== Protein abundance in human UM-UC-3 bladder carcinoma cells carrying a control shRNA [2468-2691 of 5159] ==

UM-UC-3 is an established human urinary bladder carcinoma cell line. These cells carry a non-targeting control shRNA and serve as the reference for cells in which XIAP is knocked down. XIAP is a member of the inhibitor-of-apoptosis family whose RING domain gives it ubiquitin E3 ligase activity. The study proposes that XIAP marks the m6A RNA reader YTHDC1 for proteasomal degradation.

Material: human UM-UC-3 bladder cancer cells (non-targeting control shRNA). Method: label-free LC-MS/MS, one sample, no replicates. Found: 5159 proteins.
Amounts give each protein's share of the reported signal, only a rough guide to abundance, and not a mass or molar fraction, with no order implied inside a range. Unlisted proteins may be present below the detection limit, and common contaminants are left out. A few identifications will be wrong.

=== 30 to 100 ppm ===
Iron-sulfur clusters transporter ABCB7, mitochondrial (ABCB7); Golgi resident protein GCP60 (ACBD3); ADP-ribosylhydrolase ARH3 (ADPRS); Histone chaperone ASF1B (ASF1B); Serine-protein kinase ATM (ATM); V-type proton ATPase subunit S1 (ATP6AP1); Tyrosine-protein kinase receptor UFO (AXL); Bromodomain adjacent to zinc finger domain protein 2A (BAZ2A); Vesicle transport protein SEC20 (BNIP1); Calretinin (CALB2); Histone-arginine methyltransferase CARM1 (CARM1); Core-binding factor subunit beta (CBFB); CD320 antigen (CD320); Ubiquitin-conjugating enzyme E2 R1 (CDC34); Cilia- and flagella-associated protein 20 (CFAP20); Charged multivesicular body protein 2a (CHMP2A); Charged multivesicular body protein 3 (CHMP3); CLIP-associating protein 1 (CLASP1); Protein CMSS1 (CMSS1); Cap-specific mRNA (nucleoside-2'-O-)-methyltransferase 1 (CMTR1); CCR4-NOT transcription complex subunit 3 (CNOT3); COP9 signalosome complex subunit 7a (COPS7A); Coatomer subunit zeta-1 (COPZ1); Tyrosine-protein kinase CSK (CSK); Deoxycytidine kinase (DCK); Deoxycytidylate deaminase (DCTD); DCN1-like protein 1 (DCUN1D1); ATP-dependent RNA helicase DDX24 (DDX24); ATP-dependent RNA helicase DHX8 (DHX8).
Death-inducer obliterator 1 (DIDO1); 5-hydroxymethyl-dUMP N-hydrolase (DNPH1); Deoxyhypusine hydroxylase (DOHH); Zinc finger protein ubi-d4 (DPF2); Protein Dr1 (DR1); Enoyl-CoA delta isomerase 1, mitochondrial (ECI1); Epoxide hydrolase 1 (EPHX1); Erlin-1 (ERLIN1); Separin (ESPL1); Extended synaptotagmin-2 (ESYT2); Protein FAM32A (FAM32A); Formin-like protein 2 (FMNL2); Fibronectin type-III domain-containing protein 3A (FNDC3A); Focadhesin (FOCAD); Lysosomal acid glucosylceramidase (GBA1); Golgin subfamily A member 4 (GOLGA4); Gephyrin (GPHN); Gasdermin-E (GSDME); Histone H1.10 (H1-10); Protein HEXIM1 (HEXIM1); Protein Hikeshi (HIKESHI); Inverted formin-2 (INF2); Integrator complex subunit 13 (INTS13); Probable JmjC domain-containing histone demethylation protein 2C (JMJD1C); Lysine-specific demethylase 5A (KDM5A); Histone-lysine N-methyltransferase 2A (KMT2A); Glutathione S-transferase LANCL1 (LANCL1); Protein lin-7 homolog C (LIN7C); Lipase maturation factor 2 (LMF2).
Protein LTV1 homolog (LTV1); Microtubule-associated protein 1 light chain 3 beta (MAP1LC3B); Mitogen-activated protein kinase 14 (MAPK14); Malonyl-CoA-acyl carrier protein transacylase, mitochondrial (MCAT); Methylcrotonoyl-CoA carboxylase subunit alpha, mitochondrial (MCCC1); tRNA (guanine-N(7)-)-methyltransferase (METTL1); RNA N(6)-adenosine-methyltransferase METTL16 (METTL16); Microfibrillar-associated protein 1 (MFAP1); E3 ubiquitin-protein ligase makorin-2 (MKRN2); Myeloid leukemia factor 2 (MLF2); Large ribosomal subunit protein uL4m (MRPL4); Large ribosomal subunit protein mL53 (MRPL53); Small ribosomal subunit protein mS25 (MRPS25); Small ribosomal subunit protein bS1m (MRPS28); SH2/SH3 adapter protein NCK1 (NCK1); NADH dehydrogenase [ubiquinone] flavoprotein 2, mitochondrial (NDUFV2); U3 small nucleolar RNA-associated protein NOL7 (NOL7); Ribosome biogenesis protein NOP53 (NOP53); Protein numb homolog (NUMB); Nucleoporin NUP35 (NUP35); Proteasomal ATPase-associated factor 1 (PAAF1); Pterin-4-alpha-carbinolamine dehydratase (PCBD1); Protein disulfide-isomerase A5 (PDIA5); Phosphatidylinositol 4-kinase type 2-alpha (PI4K2A); Peptidyl-prolyl cis-trans isomerase NIMA-interacting 1 (PIN1); Phosphatidylinositol 4-phosphate 5-kinase type-1 alpha (PIP5K1A); Urokinase-type plasminogen activator (PLAU); Urokinase plasminogen activator surface receptor (PLAUR); Phospholipase B-like 1 (PLBD1).
DNA-directed RNA polymerase III subunit RPC3 (POLR3C); Peptidyl-prolyl cis-trans isomerase-like 3 (PPIL3); Tyrosine-protein phosphatase non-receptor type 2 (PTPN2); Transcriptional regulator protein Pur-beta (PURB); Reticulocalbin-2 (RCN2); Ras and Rab interactor 1 (RIN1); RNA 3'-terminal phosphate cyclase (RTCA); Stromal cell-derived factor 2-like protein 1 (SDF2L1); Protein transport protein Sec24A (SEC24A); Sigma non-opioid intracellular receptor 1 (SIGMAR1); Solute carrier family 12 member 6 (SLC12A6); Mothers against decapentaplegic homolog 4 (SMAD4); SWI/SNF-related matrix-associated actin-dependent regulator of chromatin subfamily D member 2 (SMARCD2); Protein-lysine N-trimethyltransferase SMYD5 (SMYD5); Sorting nexin-4 (SNX4); Steroid receptor RNA activator 1 (SRA1); Sulfiredoxin-1 (SRXN1); Polycomb protein SUZ12 (SUZ12); Transforming acidic coiled-coil-containing protein 1 (TACC1); Serine/threonine-protein kinase TAO1 (TAOK1); Mitochondrial import inner membrane translocase subunit Tim10 (TIMM10); Mitochondrial import inner membrane translocase subunit Tim9 (TIMM9); Transmembrane protein 70, mitochondrial (TMEM70); Transmembrane protein 87A (TMEM87A); Tripartite motif-containing protein 26 (TRIM26); E3 ubiquitin-protein ligase TRIM33 (TRIM33); Transcription termination factor 2 (TTF2); Uveal autoantigen with coiled-coil domains and ankyrin repeats (UACA); Ubiquitin-like modifier-activating enzyme 5 (UBA5).
Ubiquitin-conjugating enzyme E2 T (UBE2T); Cytochrome b-c1 complex subunit 8 (UQCRQ); Probable U3 small nucleolar RNA-associated protein 11 (UTP11); Vesicle-associated membrane protein 7 (VAMP7); Valine--tRNA ligase, mitochondrial (VARS2); WD repeat-containing protein 55 (WDR55); Pre-mRNA-splicing factor SYF1 (XAB2); 5'-3' exoribonuclease 1 (XRN1); E3 ubiquitin-protein ligase ZFP91 (ZFP91); Zinc finger MYM-type protein 3 (ZMYM3); Cytoplasmic 60S subunit biogenesis factor ZNF622 (ZNF622); Protein zwilch homolog (ZWILCH).

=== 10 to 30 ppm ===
ATPase family gene 2 protein homolog A (AFG2A); Glycogen debranching enzyme (AGL); Serine/threonine-protein phosphatase 6 regulatory ankyrin repeat subunit C (ANKRD52); Arf-GAP with SH3 domain, ANK repeat and PH domain-containing protein 2 (ASAP2); ATPase family AAA domain-containing protein 3A (ATAD3A); Bromodomain-containing protein 2 (BRD2); Carbonic anhydrase 2 (CA2); Calcium/calmodulin-dependent protein kinase type II subunit gamma (CAMK2G); Cyclin-H (CCNH); Cyclin-K (CCNK); CDK5 regulatory subunit-associated protein 3 (CDK5RAP3); Cyclin-dependent kinase 9 (CDK9); CCR4-NOT transcription complex subunit 10 (CNOT10).
2',3'-cyclic-nucleotide 3'-phosphodiesterase (CNP); Coilin (COIL); COMM domain-containing protein 2 (COMMD2); C-terminal-binding protein 1 (CTBP1); Dehydrogenase/reductase SDR family member 7 (DHRS7); DnaJ homolog subfamily B member 6 (DNAJB6); Dr1-associated corepressor (DRAP1); tRNA-dihydrouridine(47) synthase [NAD(P)(+)]-like (DUS3L); Elongator complex protein 6 (ELP6); Beta-enolase (ENO3); Exocyst complex component 5 (EXOC5); Exosome complex component RRP40 (EXOSC3); DNA replication complex GINS protein PSF3 (GINS3).
DNA replication complex GINS protein SLD5 (GINS4); Guanine nucleotide-binding protein subunit alpha-11 (GNA11); Guanine nucleotide-binding protein subunit alpha-13 (GNA13); Guanine nucleotide-binding protein G(I)/G(S)/G(T) subunit beta-2 (GNB2); Vesicle transport protein GOT1B (GOLT1B); Golgi SNAP receptor complex member 1 (GOSR1); G-patch domain and KOW motifs-containing protein (GPKOW); Adenosine 5'-monophosphoramidase HINT2 (HINT2); 2-hydroxyacyl-CoA lyase 2 (ILVBL); U3 small nucleolar ribonucleoprotein protein IMP4 (IMP4); Inosine-5'-monophosphate dehydrogenase 1 (IMPDH1); Integrator complex subunit 14 (INTS14); Kinesin-like protein KIF1C (KIF1C).
Mitogen-activated protein kinase kinase kinase kinase 4 (MAP4K4); Acyl-coenzyme A thioesterase MBLAC2 (MBLAC2); Mediator of RNA polymerase II transcription subunit 23 (MED23); 7SK snRNA methylphosphate capping enzyme (MEPCE); Large ribosomal subunit protein bL17m (MRPL17); Small ribosomal subunit protein uS10m (MRPS10); Small ribosomal subunit protein uS17m (MRPS17); Small ribosomal subunit protein bS6m (MRPS6); Condensin-2 complex subunit G2 (NCAPG2); NADH dehydrogenase [ubiquinone] 1 alpha subcomplex subunit 3 (NDUFA3); NADH dehydrogenase [ubiquinone] 1 alpha subcomplex subunit 8 (NDUFA8); Nucleolar MIF4G domain-containing protein 1 (NOM1); Diphosphoinositol polyphosphate phosphohydrolase 1 (NUDT3).
Nucleoporin p58/p45 (NUP58); Protein odr-4 homolog (ODR4); Oxysterol-binding protein-related protein 11 (OSBPL11); Oxysterol-binding protein-related protein 8 (OSBPL8); PDZ and LIM domain protein 5 (PDLIM5); Serine/threonine-protein kinase PLK1 (PLK1); Pyridoxine-5'-phosphate oxidase (PNPO); Protein phosphatase 1A (PPM1A); Phostensin (PPP1R18); Protein phosphatase 1 regulatory subunit 7 (PPP1R7); RNA-binding motif protein, X-linked 2 (RBMX2); E3 ubiquitin-protein ligase RBX1 (RBX1); Regulator of microtubule dynamics protein 3 (RMDN3).
Ribonuclease H2 subunit A (RNASEH2A); Ribonuclease H2 subunit C (RNASEH2C); E3 ubiquitin-protein ligase RNF113A (RNF113A); E3 ubiquitin-protein ligase RNF126 (RNF126); E3 ubiquitin-protein ligase BRE1B (RNF40); RPA-interacting protein (RPAIN); Ribosomal protein eL42-like (RPL36AL); RWD domain-containing protein 1 (RWDD1); SAP30-binding protein (SAP30BP); Protein SDA1 homolog (SDAD1); SH2 domain-containing protein 4A (SH2D4A); Adenosine 3'-phospho 5'-phosphosulfate transporter 1 (SLC35B2); Histone-lysine N-methyltransferase SMYD3 (SMYD3).
Sperm-associated antigen 1 (SPAG1); Spartin (SPART); Trans-Golgi network integral membrane protein 2 (TGOLN2); THUMP domain-containing protein 1 (THUMPD1); tRNA (guanine(6)-N(2))-methyltransferase THUMP3 (THUMPD3); Triokinase/FMN cyclase (TKFC); Calcium load-activated calcium channel (TMCO1); Protein kish-A (TMEM167A); EKC/KEOPS complex subunit TP53RK (TP53RK); U3 small nucleolar RNA-associated protein 18 homolog (UTP18); Vacuolar protein sorting-associated protein 28 homolog (VPS28); Vacuolar protein sorting-associated protein 4A (VPS4A); Actin-binding protein WASF2 (WASF2).
WD repeat-containing protein 11 (WDR11); Zinc finger CCCH domain-containing protein 13 (ZC3H13); Zinc finger CCCH domain-containing protein 7A (ZC3H7A); Zinc finger CCHC domain-containing protein 8 (ZCCHC8); AN1-type zinc finger protein 1 (ZFAND1).